Title: Mus musculus Zfp428 (Zinc finger protein 428)

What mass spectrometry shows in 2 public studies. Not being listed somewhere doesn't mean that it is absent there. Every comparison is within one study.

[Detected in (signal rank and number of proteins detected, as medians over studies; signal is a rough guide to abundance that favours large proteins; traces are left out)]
• posterior presomitic mesoderm [#2700 of 7400 (1 study)]
• anterior presomitic mesoderm [#3000 of 7500 (1 study)]
• somites [#3300 of 7500 (1 study)]
• Hepa 1-6 cells [#2900 of 4500 (1 study)]